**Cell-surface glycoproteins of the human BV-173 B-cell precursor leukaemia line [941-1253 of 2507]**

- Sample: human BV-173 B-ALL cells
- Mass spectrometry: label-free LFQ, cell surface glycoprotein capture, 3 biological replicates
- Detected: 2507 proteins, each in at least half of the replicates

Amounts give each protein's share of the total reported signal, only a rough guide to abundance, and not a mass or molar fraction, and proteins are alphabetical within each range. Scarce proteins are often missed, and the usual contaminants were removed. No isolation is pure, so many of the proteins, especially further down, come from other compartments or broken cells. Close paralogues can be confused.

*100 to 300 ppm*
Chromobox protein homolog 3 (CBX3) [Q13185]: usual location: nucleus; Cell division cycle and apoptosis regulator protein 1 (CCAR1) [Q8IX12]: usual location: cytoplasm and perinuclear region; Calsyntenin-1 (CLSTN1) [O94985]: usual location: postsynaptic cell membrane and endoplasmic reticulum; Citrate synthase, mitochondrial (CS) [O75390]: usual location: mitochondrion; DnaJ homolog subfamily A member 2 (DNAJA2) [O60884]: usual location: membrane; Transcription factor COE1 (EBF1/EBF3) [Q9UH73]: usual location: nucleus; Proteasome adapter and scaffold protein ECM29 (ECPAS) [Q5VYK3]: usual location: endoplasmic reticulum and endosome; Interferon-induced, double-stranded RNA-activated protein kinase (EIF2AK2) [P19525]: usual location: cytoplasm and nucleus; Protein FAM171A2 (FAM171A2) [A8MVW0]: usual location: membrane; Protein FAM3C (FAM3C) [Q92520]: usual location: secreted and cytoplasmic vesicle; Importin-4 (IPO4) [Q8TEX9]: usual location: cytoplasm and nucleus; Kinesin-like protein KIF22 (KIF22) [Q14807]: usual location: nucleus and cytoplasm; Importin subunit alpha-5 (KPNA1) [P52294]: usual location: cytoplasm and nucleus; Nck-associated protein 1-like (NCKAP1L) [P55160]: usual location: cell membrane and cytoplasm; NADH dehydrogenase [ubiquinone] 1 beta subcomplex subunit 9 (NDUFB9) [Q9Y6M9]: usual location: mitochondrion; Nucleolar complex protein 2 homolog (NOC2L) [Q9Y3T9]: usual location: nucleus and nucleoplasm.
Ribosomal protein uL30-like (RPL7L1) [Q6DKI1]; U2 small nuclear ribonucleoprotein A' (SNRPA1) [P09661]: usual location: nucleus; Small nuclear ribonucleoprotein E (SNRPE) [P62304]: usual location: cytoplasm and cytosol; Signal peptidase complex subunit 2 (SPCS2) [Q15005]: usual location: endoplasmic reticulum; Transmembrane emp24 domain-containing protein 2 (TMED2) [Q15363]: usual location: cytoplasmic vesicle membrane and cytoplasmic vesicle; Putative divalent cation/proton antiporter TMEM165 (TMEM165) [Q9HC07]: usual location: Golgi; Ubiquitin-associated and SH3 domain-containing protein B (UBASH3B) [Q8TF42]: usual location: cytoplasm and nucleus; 5'-3' exoribonuclease 2 (XRN2) [Q9H0D6]: usual location: nucleus and nucleolus.

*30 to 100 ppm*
ATP-binding cassette sub-family C member 5 (ABCC5) [O15440]: usual location: basolateral cell membrane and Golgi; Very long-chain specific acyl-CoA dehydrogenase, mitochondrial (ACADVL) [P49748]: usual location: mitochondrion; Apoptotic chromatin condensation inducer in the nucleus (ACIN1) [Q9UKV3]: usual location: nucleus and nucleoplasm; Fatty acid CoA ligase Acsl3 (ACSL3) [O95573]: usual location: mitochondrion and peroxisome; Long-chain-fatty-acid--CoA ligase 4 (ACSL4) [O60488]: usual location: mitochondrion and peroxisome; Disintegrin and metalloproteinase domain-containing protein 22 (ADAM22) [Q9P0K1]: usual location: cell membrane and cell projection; Adenylate cyclase type 7 (ADCY7) [P51828]: usual location: membrane; Adhesion G protein-coupled receptor A3 (ADGRA3) [Q8IWK6]: usual location: membrane; Adenosylhomocysteinase (AHCY) [P23526]: usual location: cytoplasm and melanosome; Apoptosis-inducing factor 1, mitochondrial (AIFM1) [O95831]: usual location: mitochondrion and cytoplasm; Adenylate kinase 2, mitochondrial (AK2) [P54819]: usual location: mitochondrion; A-kinase anchor protein 12 (AKAP12) [Q02952]: usual location: cytoplasm and cell cortex; A-kinase anchor protein 8-like (AKAP8L) [Q9ULX6]: usual location: nucleus and pml body.
AP-2 complex subunit beta (AP2B1) [P63010]: usual location: cell membrane and membrane; AP-3 complex subunit beta-1 (AP3B1) [O00203]: usual location: cytoplasmic vesicle and clathrin-coated vesicle membrane; AP-3 complex subunit delta-1 (AP3D1) [O14617]: usual location: cytoplasm and Golgi; MICOS complex subunit MIC27 (APOOL) [Q6UXV4]: usual location: mitochondrion; Amyloid-beta precursor protein (APP) [P05067]: usual location: cell membrane and membrane; Coatomer subunit delta (ARCN1) [P48444]: usual location: cytoplasm and Golgi; Brefeldin A-inhibited guanine nucleotide-exchange protein 1 (ARFGEF1) [Q9Y6D6]: usual location: cytoplasm and perinuclear region; Rho GDP-dissociation inhibitor 2 (ARHGDIB) [P52566]: usual location: cytoplasm and cytosol; AT-rich interactive domain-containing protein 1A (ARID1A) [O14497]: usual location: nucleus; Damage-control phosphatase ARMT1 (ARMT1) [Q9H993]; ATPase family AAA domain-containing protein 3B (ATAD3B) [Q5T9A4]: usual location: mitochondrion; Atlastin-3 (ATL3) [Q6DD88]: usual location: endoplasmic reticulum; ATP synthase peripheral stalk subunit OSCP, mitochondrial (ATP5PO) [P48047]: usual location: mitochondrion.
Copper-transporting ATPase 1 (ATP7A) [Q04656]: usual location: Golgi and cell membrane; Phospholipid-transporting ATPase IA (ATP8A1) [Q9Y2Q0]: usual location: cytoplasmic vesicle and secretory vesicle; Ataxin-10 (ATXN10) [Q9UBB4]: usual location: cytoplasm and perinuclear region; Lipid droplet-regulating VLDL assembly factor AUP1 (AUP1) [Q9Y679]: usual location: endoplasmic reticulum and lipid droplet; Butyrophilin subfamily 3 member A3 (BTN3A3) [O00478]: usual location: cell membrane; Mitotic checkpoint protein BUB3 (BUB3) [O43684]: usual location: nucleus and chromosome; Calcyclin-binding protein (CACYBP) [Q9HB71]: usual location: nucleus and cytoplasm; F-actin-capping protein subunit beta (CAPZB) [P47756]: usual location: cytoplasm and cytoskeleton; SLAM family member 5 (CD84) [Q9UIB8]: usual location: cell membrane; CD9 antigen (CD9) [P21926]: usual location: cell membrane and membrane; Cell division control protein 42 homolog (CDC42) [P60953]: usual location: cell membrane and cytoplasm; Cell division cycle 5-like protein (CDC5L) [Q99459]: usual location: nucleus and cytoplasm; Cyclin-dependent kinase 6 (CDK6) [Q00534]: usual location: cytoplasm and nucleus.
Centromere protein V (CENPV) [Q7Z7K6]: usual location: chromosome and centromere; Ceramide synthase 6 (CERS6) [Q6ZMG9]: usual location: endoplasmic reticulum; Cytoskeleton-associated protein 5 (CKAP5) [Q14008]: usual location: cytoplasm and cytoskeleton; Claudin domain-containing protein 1 (CLDND1) [Q9NY35]: usual location: cell junction and tight junction; C-type lectin domain family 11 member A (CLEC11A) [Q9Y240]: usual location: cytoplasm and secreted; C-type lectin domain family 14 member A (CLEC14A) [Q86T13]: usual location: membrane; Lipid scramblase CLPTM1L (CLPTM1L) [Q96KA5]: usual location: endoplasmic reticulum; Protein canopy homolog 3 (CNPY3) [Q9BT09]: usual location: endoplasmic reticulum; Procollagen galactosyltransferase 1 (COLGALT1) [Q8NBJ5]: usual location: endoplasmic reticulum; Catechol O-methyltransferase (COMT) [P21964]: usual location: cytoplasm and cell membrane; Coatomer subunit beta' (COPB2) [P35606]: usual location: cytoplasm and cytosol; Coatomer subunit gamma-2 (COPG2) [Q9UBF2]: usual location: cytoplasm and cytosol; Coronin-1B (CORO1B) [Q9BR76]: usual location: cytoplasm and cytoskeleton.
Heme A synthase COX15 (COX15) [Q7KZN9]: usual location: mitochondrion; Copine-1 (CPNE1) [Q99829]: usual location: nucleus and cytoplasm; Probable serine carboxypeptidase CPVL (CPVL) [Q9H3G5]; Cysteine and glycine-rich protein 1 (CSRP1) [P21291]: usual location: nucleus; Cystatin-B (CSTB) [P04080]: usual location: cytoplasm and nucleus; Cathepsin D (CTSD) [P07339]: usual location: lysosome and melanosome; Cytochrome b5 type B (CYB5B) [O43169]: usual location: mitochondrion; NADH-cytochrome b5 reductase 3 (CYB5R3) [P00387]: usual location: endoplasmic reticulum and mitochondrion; Small ribosomal subunit protein mS29 (DAP3) [P51398]: usual location: mitochondrion; Lipoamide acyltransferase component of branched-chain alpha-keto acid dehydrogenase complex, mitochondrial (DBT) [P11182]: usual location: mitochondrion; DNA damage-binding protein 1 (DDB1) [Q16531]: usual location: cytoplasm and nucleus; Probable ATP-dependent RNA helicase DDX20 (DDX20) [Q9UHI6]: usual location: cytoplasm and nucleus; Probable ATP-dependent RNA helicase DDX41 (DDX41) [Q9UJV9]: usual location: nucleus and cytoplasm.
ATP-dependent RNA helicase DDX50 (DDX50) [Q9BQ39]: usual location: nucleus and nucleolus; Probable ATP-dependent RNA helicase DDX52 (DDX52) [Q9Y2R4]: usual location: nucleus and nucleolus; ATP-dependent RNA helicase DDX54 (DDX54) [Q8TDD1]: usual location: nucleus and nucleolus; Probable ATP-dependent RNA helicase DDX6 (DDX6) [P26196]: usual location: cytoplasm and p-body; Dihydrofolate reductase (DHFR) [P00374]: usual location: mitochondrion and cytoplasm; Exosome complex exonuclease RRP44 (DIS3) [Q9Y2L1]: usual location: cytoplasm and nucleus; DnaJ homolog subfamily C member 11 (DNAJC11) [Q9NVH1]: usual location: mitochondrion; DnaJ homolog subfamily C member 13 (DNAJC13) [O75165]: usual location: early endosome and early endosome membrane; Dolichol-phosphate mannosyltransferase subunit 1 (DPM1) [O60762]: usual location: endoplasmic reticulum; Developmentally-regulated GTP-binding protein 1 (DRG1) [Q9Y295]: usual location: nucleus and cytoplasm; Cytoplasmic dynein 1 light intermediate chain 1 (DYNC1LI1) [Q9Y6G9]: usual location: cytoplasm and chromosome; Dynein light chain 1, cytoplasmic (DYNLL1) [P63167]: usual location: cytoplasm and cytoskeleton; Endothelin-converting enzyme 1 (ECE1) [P42892]: usual location: cell membrane.
Enhancer of mRNA-decapping protein 4 (EDC4) [Q6P2E9]: usual location: cytoplasm and p-body; Eukaryotic translation elongation factor 1 epsilon-1 (EEF1E1) [O43324]: usual location: cytoplasm and cytosol; EF-hand domain-containing protein D2 (EFHD2) [Q96C19]: usual location: membrane raft; Translation initiation factor eIF2B subunit beta (EIF2B2) [P49770]: usual location: cytoplasm and cytosol; Translation initiation factor eIF2B subunit delta (EIF2B4) [Q9UI10]: usual location: cytoplasm and cytosol; Eukaryotic translation initiation factor 2 subunit 1 (EIF2S1) [P05198]: usual location: cytoplasm and stress granule; Eukaryotic translation initiation factor 3 subunit M (EIF3M) [Q7L2H7]: usual location: cytoplasm; Eukaryotic translation initiation factor 5A-1 (EIF5A/EIF5A2/EIF5AL1) [P63241]: usual location: cytoplasm and nucleus; Eukaryotic translation initiation factor 5B (EIF5B) [O60841]: usual location: cytoplasm; Zinc phosphodiesterase ELAC protein 2 (ELAC2) [Q9BQ52]: usual location: mitochondrion and nucleus; Endoplasmic reticulum-Golgi intermediate compartment protein 2 (ERGIC2) [Q96RQ1]: usual location: endoplasmic reticulum and Golgi; Endoplasmic reticulum-Golgi intermediate compartment protein 3 (ERGIC3) [Q9Y282]: usual location: endoplasmic reticulum and Golgi; Enhancer of rudimentary homolog (ERH) [P84090]: usual location: nucleus.
Protein EVI2A (EVI2A) [P22794]: usual location: membrane; Exosome complex component 10 (EXOSC10) [Q01780]: usual location: cytoplasm and nucleus; Proteinase-activated receptor 4 (F2RL3) [Q96RI0]: usual location: cell membrane; FAS-associated factor 2 (FAF2) [Q96CS3]: usual location: cytoplasm and lipid droplet; Fanconi anemia group I protein (FANCI) [Q9NVI1]: usual location: nucleus and cytoplasm; Low affinity immunoglobulin gamma Fc region receptor II-b (FCGR2B) [P31994]: usual location: cell membrane; Fermitin family homolog 3 (FERMT3) [Q86UX7]: usual location: cell projection and podosome; Ferritin heavy chain (FTH1) [P02794]: usual location: cytoplasm and lysosome; pre-rRNA 2'-O-ribose RNA methyltransferase FTSJ3 (FTSJ3) [Q8IY81]: usual location: nucleus and nucleolus; RNA-binding protein FXR1 (FXR1) [P51114]: usual location: cytoplasm and cytoplasmic ribonucleoprotein granule; Ras GTPase-activating protein-binding protein 1 (G3BP1) [Q13283]: usual location: cytoplasm and cytosol; Ras GTPase-activating protein-binding protein 2 (G3BP2) [Q9UN86]: usual location: cytoplasm and stress granule; Glucose-6-phosphate 1-dehydrogenase (G6PD) [P11413]: usual location: cytoplasm and cytosol.
Glycine--tRNA ligase (GARS1) [P41250]: usual location: cytoplasm and cell projection; Glutamine amidotransferase-like class 1 domain-containing protein 3, mitochondrial (GATD3) [P0DPI2]: usual location: mitochondrion; Guanylate-binding protein 4 (GBP4) [Q96PP9]: usual location: Golgi and cytoplasm; Glycerol kinase (GK/GK3) [P32189]: usual location: mitochondrion and nucleus; N-acetylglucosamine-6-sulfatase (GNS) [P15586]: usual location: lysosome; Glutathione peroxidase 1 (GPX1) [P07203]: usual location: cytoplasm and mitochondrion; Histone H2A.V (H2AZ2/H2AZ1) [Q71UI9]: usual location: nucleus and chromosome; Histone deacetylase 2 (HDAC2) [Q92769]: usual location: nucleus and cytoplasm; Beta-hexosaminidase subunit beta (HEXB) [P07686]: usual location: lysosome and cytoplasmic vesicle; 3-hydroxyisobutyryl-CoA hydrolase, mitochondrial (HIBCH) [Q6NVY1]: usual location: mitochondrion; High mobility group protein B2 (HMGB2) [P26583]: usual location: nucleus and chromosome; Heterogeneous nuclear ribonucleoprotein H2 (HNRNPH2) [P55795]: usual location: nucleus and nucleoplasm; 3-hydroxyacyl-CoA dehydrogenase type-2 (HSD17B10) [Q99714]: usual location: mitochondrion.
Estradiol 17-beta-dehydrogenase 11 (HSD17B11) [Q8NBQ5]: usual location: endoplasmic reticulum and lipid droplet; Isoleucine--tRNA ligase, mitochondrial (IARS2) [Q9NSE4]: usual location: mitochondrion; Isocitrate dehydrogenase [NAD] subunit beta, mitochondrial (IDH3B) [O43837]: usual location: mitochondrion; Interferon gamma receptor 1 (IFNGR1) [P15260]: usual location: cell membrane; Zinc finger protein Helios (IKZF2) [Q9UKS7]: usual location: nucleus; Interleukin-17 receptor A (IL17RA) [Q96F46]: usual location: cell membrane and secreted; Integrator complex subunit 7 (INTS7) [Q9NVH2]: usual location: nucleus and chromosome; Importin-9 (IPO9) [Q96P70]: usual location: cytoplasm and nucleus; Integrin alpha-2 (ITGA2) [P17301]: usual location: membrane; Integrin beta-5 (ITGB5) [P18084]: usual location: cell membrane; Intermediate conductance calcium-activated potassium channel protein 4 (KCNN4) [O15554]: usual location: cell membrane and cell projection; Lysine-specific histone demethylase 1A (KDM1A) [O60341]: usual location: nucleus and chromosome; Kinesin-1 heavy chain (KIF5B) [P33176]: usual location: cytoplasm and cytoskeleton.
Kin of IRRE-like protein 1 (KIRREL1) [Q96J84]: usual location: cell membrane; Importin subunit alpha-4 (KPNA3) [O00505]: usual location: cytoplasm and nucleus; Kinectin (KTN1) [Q86UP2]: usual location: endoplasmic reticulum; Lysosome-associated membrane glycoprotein 2 (LAMP2) [P13473]: usual location: lysosome and endosome membrane; L-lactate dehydrogenase A chain (LDHA) [P00338]: usual location: cytoplasm; DNA ligase 3 (LIG3) [P49916]: usual location: mitochondrion and nucleus; Low-density lipoprotein receptor-related protein 6 (LRP6) [O75581]: usual location: cell membrane and endoplasmic reticulum; Volume-regulated anion channel subunit LRRC8B (LRRC8B) [Q6P9F7]: usual location: cell membrane and endoplasmic reticulum; Cell growth-regulating nucleolar protein (LYAR) [Q9NX58]: usual location: nucleus and nucleolus; Microtubule-actin cross-linking factor 1, isoforms 1/2/3/4/5 (MACF1) [Q9UPN3]: usual location: cytoplasm and cytoskeleton; m-AAA protease-interacting protein 1, mitochondrial (MAIP1) [Q8WWC4]: usual location: mitochondrion; Endoplasmic reticulum mannosyl-oligosaccharide 1,2-alpha-mannosidase (MAN1B1) [Q9UKM7]: usual location: endoplasmic reticulum; Dual specificity mitogen-activated protein kinase kinase 3 (MAP2K3) [P46734].
LRP chaperone MESD (MESD) [Q14696]: usual location: endoplasmic reticulum; Alpha-1,6-mannosyl-glycoprotein 2-beta-N-acetylglucosaminyltransferase (MGAT2) [Q10469]: usual location: Golgi; E3 ubiquitin-protein ligase MGRN1 (MGRN1) [O60291]: usual location: early endosome and cytoplasm; Allergin-1 (MILR1) [Q7Z6M3]: usual location: cell membrane; MMS19 nucleotide excision repair protein homolog (MMS19) [Q96T76]: usual location: nucleus and cytoplasm; Large ribosomal subunit protein uL13m (MRPL13) [Q9BYD1]: usual location: mitochondrion; Large ribosomal subunit protein uL3m (MRPL3) [P09001]: usual location: mitochondrion; Large ribosomal subunit protein mL37 (MRPL37) [Q9BZE1]: usual location: mitochondrion; Large ribosomal subunit protein bL9m (MRPL9) [Q9BYD2]: usual location: mitochondrion; Small ribosomal subunit protein mS22 (MRPS22) [P82650]: usual location: mitochondrion; Small ribosomal subunit protein mS27 (MRPS27) [Q92552]: usual location: cytoplasm and mitochondrion; B-lymphocyte antigen CD20 (MS4A1) [P11836]: usual location: cell membrane; Protein LYRIC (MTDH) [Q86UE4]: usual location: endoplasmic reticulum and nucleus.
Myeloid-associated differentiation marker (MYADM) [Q96S97]: usual location: membrane; Myosin regulatory light chain 12A (MYL12A/MYL12B) [P19105]; Myosin light chain kinase 3 (MYLK3) [Q32MK0]: usual location: cytoplasm; Asparagine--tRNA ligase, cytoplasmic (NARS1) [O43776]: usual location: cytoplasm; Nucleoporin NDC1 (NDC1) [Q9BTX1]: usual location: nucleus and nuclear pore complex; NADH dehydrogenase [ubiquinone] 1 alpha subcomplex subunit 2 (NDUFA2) [O43678]: usual location: mitochondrion; NADH dehydrogenase [ubiquinone] 1 alpha subcomplex subunit 6 (NDUFA6) [P56556]: usual location: mitochondrion; NADH dehydrogenase [ubiquinone] iron-sulfur protein 7, mitochondrial (NDUFS7) [O75251]: usual location: mitochondrion; NADH dehydrogenase [ubiquinone] iron-sulfur protein 8, mitochondrial (NDUFS8) [O00217]: usual location: mitochondrion; Serine/threonine-protein kinase Nek9 (NEK9) [Q8TD19]: usual location: cytoplasm and nucleus; H/ACA ribonucleoprotein complex subunit 2 (NHP2) [Q9NX24]: usual location: nucleus and nucleolus; Nipped-B-like protein (NIPBL) [Q6KC79]: usual location: nucleus and chromosome; NF-kappa-B-repressing factor (NKRF) [O15226]: usual location: nucleus and nucleolus.
Nucleolar complex protein 3 homolog (NOC3L) [Q8WTT2]: usual location: nucleus and nucleolus; Polynucleotide 5'-hydroxyl-kinase NOL9 (NOL9) [Q5SY16]: usual location: nucleus and nucleolus; Nucleolar and coiled-body phosphoprotein 1 (NOLC1) [Q14978]: usual location: nucleus and nucleolus; H/ACA ribonucleoprotein complex subunit 3 (NOP10) [Q9NPE3]: usual location: nucleus and nucleolus; Neurogenic locus notch homolog protein 1 (NOTCH1) [P46531]: usual location: cell membrane and late endosome membrane; Puromycin-sensitive aminopeptidase (NPEPPS) [P55786]: usual location: cytoplasm and cytosol; Glucocorticoid receptor (NR3C1) [P04150]: usual location: cytoplasm and nucleus; Sterol-4-alpha-carboxylate 3-dehydrogenase, decarboxylating (NSDHL) [Q15738]: usual location: endoplasmic reticulum and lipid droplet; Nuclear pore complex protein Nup160 (NUP160) [Q12769]: usual location: nucleus and nuclear pore complex; Nuclear pore complex protein Nup85 (NUP85) [Q9BW27]: usual location: nucleus and nuclear pore complex; Ornithine aminotransferase, mitochondrial (OAT) [P04181]: usual location: mitochondrion; Oncostatin-M-specific receptor subunit beta (OSMR) [Q99650]: usual location: membrane; Ubiquitin thioesterase OTUB1 (OTUB1) [Q96FW1]: usual location: cytoplasm.
Mitochondrial inner membrane protein OXA1L (OXA1L) [Q15070]: usual location: mitochondrion; Proliferation-associated protein 2G4 (PA2G4) [Q9UQ80]: usual location: cytoplasm and nucleus; Polyadenylate-binding protein 4 (PABPC4) [Q13310]: usual location: cytoplasm; PCI domain-containing protein 2 (PCID2) [Q5JVF3]: usual location: cytoplasm and nucleus; Proliferating cell nuclear antigen (PCNA) [P12004]: usual location: nucleus; Protein disulfide-isomerase A5 (PDIA5) [Q14554]: usual location: endoplasmic reticulum; Membrane-associated progesterone receptor component 1 (PGRMC1) [O00264]: usual location: microsome membrane and smooth endoplasmic reticulum membrane; Phosphatidylinositol 4-kinase alpha (PI4KA) [P42356]: usual location: cytoplasm and cell membrane; GPI-anchor transamidase (PIGK) [Q92643]: usual location: endoplasmic reticulum; Phosphoinositide 3-kinase adapter protein 1 (PIK3AP1) [Q6ZUJ8]: usual location: cytoplasm and cell membrane; 5'-3' exonuclease PLD4 (PLD4) [Q96BZ4]: usual location: endoplasmic reticulum and Golgi; Mitochondrial-processing peptidase subunit alpha (PMPCA) [Q10713]: usual location: mitochondrion; RNA-binding protein PNO1 (PNO1) [Q9NRX1]: usual location: nucleus and nucleolus.
Pogo transposable element with ZNF domain (POGZ) [Q7Z3K3]: usual location: nucleus and chromosome; DNA-directed RNA polymerase, mitochondrial (POLRMT) [O00411]: usual location: mitochondrion; Protein phosphatase 1G (PPM1G) [O15355]: usual location: cytoplasm and membrane; Endothelial protein C receptor (PROCR) [Q9UNN8]: usual location: membrane; Ribose-phosphate pyrophosphokinase 1 (PRPS1) [P60891]; 26S proteasome non-ATPase regulatory subunit 13 (PSMD13) [Q9UNM6]; 26S proteasome non-ATPase regulatory subunit 6 (PSMD6) [Q15008]; Proteasome activator complex subunit 2 (PSME2) [Q9UL46]; Small ribosomal subunit protein mS39 (PTCD3) [Q96EY7]: usual location: mitochondrion; Phosphatidylserine synthase 1 (PTDSS1) [P48651]: usual location: endoplasmic reticulum; Receptor-type tyrosine-protein phosphatase gamma (PTPRG) [P23470]: usual location: membrane; Peroxidasin homolog (PXDN) [Q92626]: usual location: secreted and extracellular space; Ras-related protein Rab-21 (RAB21) [Q9UL25]: usual location: endoplasmic reticulum and Golgi.
Ras-related protein Rab-34 (RAB34) [Q9BZG1]: usual location: cytoplasm and Golgi; Rab3 GTPase-activating protein non-catalytic subunit (RAB3GAP2) [Q9H2M9]: usual location: cytoplasm and endoplasmic reticulum; Reticulocalbin-2 (RCN2) [Q14257]: usual location: endoplasmic reticulum; Transforming protein RhoA (RHOA) [P61586]: usual location: cell membrane and cytoplasm; Mitochondrial Rho GTPase 2 (RHOT2) [Q8IXI1]: usual location: mitochondrion; Ribonuclease T2 (RNASET2) [O00584]: usual location: secreted and lysosome; E3 ubiquitin-protein ligase RNF149 (RNF149) [Q8NC42]: usual location: membrane; Replication protein A 70 kDa DNA-binding subunit (RPA1) [P27694]: usual location: nucleus and pml body; Large ribosomal subunit protein uL23 (RPL23A) [P62750]: usual location: cytoplasm and nucleus; Large ribosomal subunit protein uL29 (RPL35) [P42766]: usual location: cytoplasm; Small ribosomal subunit protein uS19 (RPS15) [P62841]: usual location: cytoplasm; Small ribosomal subunit protein eS25 (RPS25) [P62851]: usual location: cytoplasm; Small ribosomal subunit protein uS7 (RPS5) [P46782]: usual location: cytoplasm and nucleus.
Reticulon-4 (RTN4) [Q9NQC3]: usual location: endoplasmic reticulum and cell membrane; Phosphatidylinositol-3-phosphatase SAC1 (SACM1L) [Q9NTJ5]: usual location: endoplasmic reticulum and Golgi; SUMO-activating enzyme subunit 1 (SAE1) [Q9UBE0]: usual location: nucleus; Histone deacetylase complex subunit SAP18 (SAP18) [O00422]: usual location: nucleus and cytoplasm; Protein SCO1 homolog, mitochondrial (SCO1) [O75880]: usual location: mitochondrion; Stromal cell-derived factor 2 (SDF2) [Q99470]: usual location: secreted; Succinate dehydrogenase [ubiquinone] iron-sulfur subunit, mitochondrial (SDHB) [P21912]: usual location: mitochondrion; Protein transport protein Sec16A (SEC16A) [O15027]: usual location: endoplasmic reticulum and Golgi; SEC23-interacting protein (SEC23IP) [Q9Y6Y8]: usual location: cytoplasmic vesicle and copii-coated vesicle membrane; Protein transport protein Sec31A (SEC31A) [O94979]: usual location: cytoplasm and cytoplasmic vesicle; Protein sel-1 homolog 1 (SEL1L) [Q9UBV2]: usual location: endoplasmic reticulum; Splicing factor 3A subunit 1 (SF3A1) [Q15459]: usual location: nucleus; Splicing factor 3B subunit 5 (SF3B5) [Q9BWJ5]: usual location: nucleus.
Paired amphipathic helix protein Sin3a (SIN3A) [Q96ST3]: usual location: nucleus and nucleolus; Large neutral amino acids transporter small subunit 4 (SLC43A2) [Q8N370]: usual location: cell membrane and basolateral cell membrane; Solute carrier family 4 member 11 (SLC4A11) [Q8NBS3]: usual location: cell membrane and basolateral cell membrane; Sodium- and chloride-dependent glycine transporter 1 (SLC6A9) [P48067]: usual location: cell membrane; Cystine/glutamate transporter (SLC7A11) [Q9UPY5]: usual location: cell membrane and cell projection; SRA stem-loop-interacting RNA-binding protein, mitochondrial (SLIRP) [Q9GZT3]: usual location: mitochondrion and nucleus; Sphingomyelin phosphodiesterase 4 (SMPD4) [Q9NXE4]: usual location: endoplasmic reticulum and Golgi; U1 small nuclear ribonucleoprotein A (SNRPA) [P09012]: usual location: nucleus; U2 small nuclear ribonucleoprotein B'' (SNRPB2) [P08579]: usual location: nucleus; Small nuclear ribonucleoprotein F (SNRPF) [P62306]: usual location: cytoplasm and cytosol; Sortilin-related receptor (SORL1) [Q92673]: usual location: Golgi and endosome membrane; Splicing regulatory glutamine/lysine-rich protein 1 (SREK1) [Q8WXA9]: usual location: nucleus; Signal recognition particle 14 kDa protein (SRP14) [P37108]: usual location: cytoplasm.
Signal recognition particle receptor subunit alpha (SRPRA) [P08240]: usual location: endoplasmic reticulum; Serrate RNA effector molecule homolog (SRRT) [Q9BXP5]: usual location: nucleus and nucleoplasm; Serine/arginine-rich splicing factor 3 (SRSF3) [P84103]: usual location: nucleus and cytoplasm; Serine/arginine-rich splicing factor 7 (SRSF7) [Q16629]: usual location: nucleus and cytoplasm; Signal transducer and activator of transcription 1-alpha/beta (STAT1) [P42224]: usual location: cytoplasm and nucleus; Serine/threonine-protein kinase 10 (STK10) [O94804]: usual location: cell membrane; Transcription elongation factor SPT5 (SUPT5H) [O00267]: usual location: nucleus; Tapasin (TAPBP) [O15533]: usual location: endoplasmic reticulum; TAR DNA-binding protein 43 (TARDBP) [Q13148]: usual location: nucleus and cytoplasm; FAST kinase domain-containing protein 4 (TBRG4) [Q969Z0]: usual location: mitochondrion; Trans-Golgi network integral membrane protein 2 (TGOLN2) [O43493]: usual location: cell membrane and Golgi; Protein THEM6 (THEM6) [Q8WUY1]: usual location: secreted; THO complex subunit 2 (THOC2) [Q8NI27]: usual location: nucleus and cytoplasm.
Calcium load-activated calcium channel (TMCO1) [Q9UM00]: usual location: endoplasmic reticulum and Golgi; Mitochondrial import receptor subunit TOM40 homolog (TOMM40) [O96008]: usual location: mitochondrion; Torsin-1A-interacting protein 1 (TOR1AIP1) [Q5JTV8]: usual location: nucleus; E3 ubiquitin/ISG15 ligase TRIM25 (TRIM25) [Q14258]: usual location: cytoplasm and stress granule; Pachytene checkpoint protein 2 homolog (TRIP13) [Q15645]; Transient receptor potential cation channel subfamily M member 2 (TRPM2) [O94759]: usual location: cell membrane and perikaryon; Elongation factor Ts, mitochondrial (TSFM) [P43897]: usual location: mitochondrion; Translocator protein (TSPO) [P30536]: usual location: mitochondrion; Protein tweety homolog 3 (TTYH3) [Q9C0H2]: usual location: cell membrane; Tubulin alpha-1A chain (TUBA1A) [Q71U36]: usual location: cytoplasm and cytoskeleton; Tubulin beta-3 chain (TUBB3) [Q13509]: usual location: cytoplasm and cytoskeleton; Splicing factor U2AF 65 kDa subunit (U2AF2) [P26368]: usual location: nucleus; Ubiquitin-like domain-containing CTD phosphatase 1 (UBLCP1) [Q8WVY7]: usual location: nucleus.
E3 UFM1-protein ligase 1 (UFL1) [O94874]: usual location: endoplasmic reticulum and cytoplasm; Uridine 5'-monophosphate synthase (UMPS) [P11172]; Ubiquitin carboxyl-terminal hydrolase 10 (USP10) [Q14694]: usual location: cytoplasm and nucleus; U3 small nucleolar RNA-associated protein 6 homolog (UTP6) [Q9NYH9]: usual location: nucleus and nucleolus; Vesicle-associated membrane protein-associated protein A (VAPA) [Q9P0L0]: usual location: endoplasmic reticulum and cell membrane; Proto-oncogene vav (VAV1) [P15498]; Immunoglobulin iota chain (VPREB1) [P12018]: usual location: endoplasmic reticulum; Serine/threonine-protein kinase VRK1 (VRK1) [Q99986]: usual location: nucleus and cytoplasm; Wings apart-like protein homolog (WAPL) [Q7Z5K2]: usual location: nucleus and chromosome; Y-box-binding protein 1 (YBX1) [P67809]: usual location: cytoplasm and nucleus; YTH domain-containing family protein 2 (YTHDF2) [Q9Y5A9]: usual location: cytoplasm and cytosol; Transcriptional repressor protein YY1 (YY1) [P25490]: usual location: nucleus; CAAX prenyl protease 1 homolog (ZMPSTE24) [O75844]: usual location: endoplasmic reticulum and nucleus.
Zinc finger protein 22 (ZNF22) [P17026]: usual location: nucleus; Zinc finger protein 512 (ZNF512) [Q96ME7]: usual location: nucleus; Centromere/kinetochore protein zw10 homolog (ZW10) [O43264]: usual location: cytoplasm and endoplasmic reticulum.